Proteome of mouse dermal fibroblasts cocultured with control keratinocytes under normoxia [1-426 of 3840]

Mouse dermal fibroblasts were grown for 24 hours together with keratinocytes carrying a control adenovirus expressing GFP, at ordinary atmospheric oxygen (21%), and then lysed for whole-cell proteomics. This is the baseline condition for a study of how hypoxia and Foxn1 shape fibroblast behaviour. Foxn1 is a transcription factor expressed in skin keratinocytes, and mice lacking it heal skin wounds with little scarring.

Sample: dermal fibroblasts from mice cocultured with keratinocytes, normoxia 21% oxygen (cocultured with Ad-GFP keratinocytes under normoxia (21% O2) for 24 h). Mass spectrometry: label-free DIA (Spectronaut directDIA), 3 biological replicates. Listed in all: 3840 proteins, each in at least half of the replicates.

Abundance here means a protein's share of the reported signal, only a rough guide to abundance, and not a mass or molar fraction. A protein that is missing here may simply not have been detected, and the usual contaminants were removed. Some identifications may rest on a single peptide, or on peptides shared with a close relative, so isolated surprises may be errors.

Actg1: 4.7%
H4c1: 1.8%
H2aj: 1.4%
H2bc9/H2bc4: 1.4%
Vim: 1.3%
Eef1a1: 1.1%
H3c2: 0.78%
Pkm: 0.72%
Tubb4b: 0.64%
Lgals1: 0.64%
Gapdh: 0.61%
Tuba1a: 0.59%
Uba52: 0.55%
Eno1: 0.55%
Ldha: 0.54%
Ppia: 0.5%
Cfl1: 0.49%
Actb: 0.47%
Tpm1: 0.43%
Slc25a5: 0.42%
Hspa1b: 0.42%
Myh9: 0.41%
Anxa2: 0.4%
Actg2: 0.4%
Hsp90ab1: 0.39%
Flna: 0.39%
Serpinh1: 0.34%
Myh10: 0.34%
Lmna: 0.33%
Hspa8: 0.33%
Actbl2: 0.33%
Hsp90b1: 0.32%
Prdx1: 0.31%
Flnc: 0.31%
Tagln2: 0.31%
Tagln: 0.31%
Pdia3: 0.3%
Tubb5: 0.3%
Myl12b: 0.29%
Aldoa: 0.29%
P4hb: 0.29%
Hspa5: 0.28%
Thy1: 0.28%
Rdx: 0.26%
Txn: 0.26%
Pfn1: 0.26%
Dstn: 0.25%
Eef2: 0.25%
Anxa5: 0.25%
Calr: 0.24%
Actn1: 0.24%
Hnrnpa2b1: 0.24%
Anxa1: 0.23%
Dnttip2: 0.23%
Hspa2: 0.22%
H1-3: 0.22%
Gsn: 0.22%
Nme2: 0.22%
Csrp1: 0.21%
Rps9: 0.21%
Rac1: 0.21%
Rps18: 0.21%
Rps3a: 0.2%
Ran: 0.2%
Rpl10: 0.2%
Myh11: 0.19%
Rack1: 0.19%
Rpl6: 0.19%
Rpl8: 0.19%
Eif4a1: 0.19%
Esd: 0.18%
Rps6: 0.18%
Atp5f1a: 0.18%
Prpf8: 0.18%
Myl6: 0.18%
Slc25a4: 0.18%
Arf3/Arf1: 0.18%
Rpl14: 0.17%
Mdh2: 0.17%
Rpsa: 0.17%
Tubb2a: 0.17%
Rps4x: 0.16%
Ywhab: 0.16%
Rps2: 0.16%
Rpl13: 0.16%
Rpl7: 0.16%
Ass1: 0.16%
Eif5a: 0.16%
Tpi1: 0.16%
Rplp0: 0.15%
Rps7: 0.15%
Wdr1: 0.15%
Ywhaz: 0.15%
Fn1: 0.15%
Rpl18: 0.15%
Rps25: 0.15%
Rpl15: 0.15%
Hspd1: 0.15%
Clic1: 0.14%
Vcl: 0.14%
Pdia6: 0.14%
Pgam1: 0.14%
Atp5f1b: 0.14%
Rps13: 0.14%
Map3k19: 0.14%
Pgk1: 0.14%
Hnrnpk: 0.14%
Rbm3: 0.14%
Eef1g: 0.14%
Vcp: 0.14%
Rps14: 0.14%
S100a4: 0.14%
Slc25a3: 0.14%
Rps15a: 0.14%
Hspa9: 0.14%
Rpl27: 0.14%
Prdx5: 0.14%
Rab1a: 0.14%
Rpl23a: 0.14%
Cnn2: 0.14%
Hspb1: 0.13%
Rpl7a: 0.13%
Rps16: 0.13%
Prdx6: 0.13%
Taldo1: 0.13%
Rpl31: 0.13%
Rhoa: 0.13%
Msn: 0.13%
Rtn4: 0.13%
Rpl30: 0.12%
Rpl24: 0.12%
Rpl28: 0.12%
Thbs1: 0.12%
Tubb6: 0.12%
Rps19: 0.12%
Carmil2: 0.12%
Col1a1: 0.12%
Rps5: 0.12%
Rps3: 0.12%
Anxa3: 0.12%
Rpn1: 0.12%
Mif: 0.12%
Eef1b: 0.11%
Hnrnpm: 0.11%
Serpinb6: 0.11%
Rpl27a: 0.11%
Hspe1: 0.11%
Cltc: 0.11%
Rpl4: 0.11%
Ncl: 0.11%
Ppib: 0.11%
Marcks: 0.11%
Rpl23: 0.11%
Plec: 0.11%
Fkbp1a: 0.11%
Gstm2: 0.11%
Cnn1: 0.11%
Flnb: 0.11%
Lasp1: 0.1%
Actn4: 0.1%
Crip1: 0.1%
Nisch: 0.1%
Rpl35a: 0.1%
Npm1: 0.1%
Ckap4: 0.1%
Eral1: 0.1%
Rpl17: 0.1%
Col6a1: 0.1%
Rps12: 0.1%
Rpl18a: 0.1%
Gnb2: 0.1%
Pcbp2: 0.1%
Rps27l: 0.1%
Itgb1: 0.1%
Pcbp1: 0.1%
Rpl19: 0.1%
Tkt: 0.099%
Hnrnpa3: 0.099%
Anxa6: 0.099%
Cs: 0.099%
Rpl22: 0.098%
Myl9: 0.096%
Gsto1: 0.096%
Ptma: 0.095%
Pebp1: 0.095%
Rpl34: 0.095%
Rps21: 0.094%
Rpl29: 0.093%
Arhgdia: 0.093%
Plp2: 0.093%
Ctsb: 0.092%
Rps23: 0.092%
Ephx1: 0.092%
Rpl12: 0.092%
Mtco2: 0.09%
Eef1d: 0.088%
Fscn1: 0.088%
Rps10: 0.088%
P4ha2: 0.088%
Dpysl2: 0.087%
Rpl35: 0.087%
Hsp90aa1: 0.087%
Rpl13a: 0.086%
Vdac2: 0.085%
Gnai2: 0.085%
Rpl11: 0.085%
Htra1: 0.084%
Tpm2: 0.084%
Nars1: 0.084%
Rpl36a: 0.084%
Gdi2: 0.084%
Sec61b: 0.084%
Srsf3: 0.083%
Ywhag: 0.083%
Rps28: 0.083%
Tln1: 0.083%
Npc2: 0.082%
Hnrnpc: 0.082%
Prdx2: 0.082%
Rps11: 0.082%
Zyx: 0.081%
Pls3: 0.08%
Rpl10a: 0.08%
Aldh2: 0.08%
Krt8: 0.08%
Lima1: 0.08%
Capg: 0.079%
Hnrnpa1: 0.079%
Cnn3: 0.079%
Cox6c: 0.079%
Ccdc50: 0.079%
Palld: 0.079%
Cap1: 0.078%
Psma1: 0.078%
Vat1: 0.077%
Ptbp1: 0.077%
Hnrnpf: 0.077%
Rps8: 0.077%
Txndc5: 0.076%
Rpl26: 0.076%
Arpc4: 0.076%
Pdlim1: 0.075%
Cyb5r3: 0.075%
Tuba4a: 0.075%
Hnrnpu: 0.075%
Myo1c: 0.074%
Ccn2: 0.073%
Actr3: 0.073%
Ddost: 0.073%
Lrrc59: 0.073%
Pdlim5: 0.073%
Rrbp1: 0.072%
Tpm4: 0.072%
Cdc42: 0.072%
Ddah1: 0.072%
Col12a1: 0.071%
Vdac1: 0.071%
Rab11a: 0.071%
Lamp1: 0.071%
Pabpc1: 0.071%
Ddx17: 0.07%
Pck2: 0.07%
Hmgb1: 0.07%
Col1a2: 0.07%
Shmt2: 0.07%
Septin2: 0.07%
Uba1: 0.07%
Fkbp10: 0.069%
Glo1: 0.069%
Ddx3x: 0.069%
Lamp2: 0.069%
Pgd: 0.069%
Ctsd: 0.069%
Calu: 0.069%
Cct8: 0.068%
Rpl21: 0.068%
Rps20: 0.068%
Ywhaq: 0.068%
Ak1: 0.067%
Asap2: 0.067%
Stt3a: 0.067%
Ftl1: 0.067%
Arf4: 0.066%
Rpl3: 0.066%
Arcn1: 0.066%
Glud1: 0.066%
Cct4: 0.066%
Rpl38: 0.066%
Ppic: 0.066%
Hnrnph1: 0.066%
Sec23a: 0.064%
Ganab: 0.064%
Ptges3: 0.064%
Surf4: 0.064%
Rpl36: 0.064%
Rsu1: 0.064%
Ssr4: 0.064%
Aco2: 0.064%
Sri: 0.064%
Atp5po: 0.064%
Hint1: 0.063%
Myadm: 0.063%
Hnrnpab: 0.063%
Hdlbp: 0.063%
H1-5: 0.063%
Got2: 0.062%
Rpl5: 0.062%
Ctsz: 0.062%
Nono: 0.062%
Ybx1: 0.061%
Clic4: 0.06%
Mocs3: 0.06%
Akr1a1: 0.06%
Dync1h1: 0.06%
Sod1: 0.06%
Phb2: 0.059%
Cct3: 0.059%
Rab7a: 0.059%
Tpt1: 0.059%
Copa: 0.058%
Snd1: 0.058%
Sec61a1: 0.058%
Capn2: 0.058%
Septin9: 0.058%
Ppp2r1a: 0.058%
Rps29: 0.058%
Cox4i1: 0.058%
Fbln2: 0.058%
Atp5mf: 0.057%
Atp2a2: 0.057%
Sar1b: 0.057%
Capns1: 0.057%
Lmnb2: 0.057%
Rab2a: 0.056%
Ube2n: 0.056%
Mdh1: 0.056%
Fkbp9: 0.056%
Syncrip: 0.056%
Lman1: 0.056%
Ndufa4: 0.056%
Rpl39: 0.055%
Capza1: 0.055%
Arpc2: 0.055%
Rpl32: 0.055%
Rpl37a: 0.055%
Tmed9: 0.055%
P4ha1: 0.055%
Tubb4a: 0.055%
Ywhae: 0.055%
Pdlim7: 0.054%
Rpn2: 0.054%
Col6a2: 0.054%
Ywhah: 0.054%
Ssr1: 0.054%
Copb2: 0.054%
Kpnb1: 0.054%
Iqgap1: 0.054%
Cct6a: 0.054%
Akr1b1: 0.054%
Lgals3: 0.054%
Atp5f1c: 0.054%
Actr2: 0.054%
Pa2g4: 0.053%
Cd44: 0.053%
Cox6b1: 0.053%
Hnrnpl: 0.053%
Eif2s1: 0.053%
Pcna: 0.052%
Cct7: 0.052%
Prkcsh: 0.052%
Srsf2: 0.052%
Septin7: 0.052%
Krt19: 0.052%, seen in 2 of 3
Fabp5: 0.051%
Rps26: 0.051%
Tcp1: 0.051%
Copg1: 0.051%
Parva: 0.051%
Cct2: 0.05%
Crabp1: 0.05%
Cttn: 0.05%
Smc3: 0.05%
Sh3bgrl3: 0.05%
Capzb: 0.05%
Cndp2: 0.05%
Tmed10: 0.05%
Gpi: 0.049%
S100a6: 0.049%
Phgdh: 0.049%
Rab5c: 0.049%
Psmb6: 0.049%
Fhl1: 0.049%
Capza2: 0.049%
Ak2: 0.049%
Cct5: 0.049%
Gstm1: 0.048%
Fau: 0.048%
Ube2v2: 0.048%
Ddx39a: 0.048%
Sfpq: 0.048%
Ptk7: 0.048%
Stip1: 0.048%
Rab5a: 0.048%
Arpc5: 0.048%
H2-D1: 0.047%
Cavin1: 0.047%
Tardbp: 0.047%
S100a11: 0.047%
Cstb: 0.047%
Gstp1: 0.047%
Anxa7: 0.047%
Rps17: 0.047%
Dpysl3: 0.047%
Phb1: 0.046%
Hadhb: 0.046%
H2-K1: 0.046%
Anp32b: 0.046%
Arpc3: 0.046%
Tmem43: 0.046%
Nme1: 0.046%
Asns: 0.046%
Ptms: 0.045%
Acot2: 0.045%
Idh1: 0.045%
Arpc1b: 0.045%
Prdx3: 0.045%

Vimentin, Thy-1 and the collagen chaperone Serpin H1 rank high, as expected for dermal fibroblasts. Cytoskeletal proteins (actins, tubulins, filamins, non-muscle myosins), core histones and glycolytic enzymes make up most of the top of the list. Smooth-muscle gamma actin and transgelin are also prominent, which fits fibroblasts taking on some myofibroblast character in culture, though actin isoforms share many peptides and are hard to tell apart.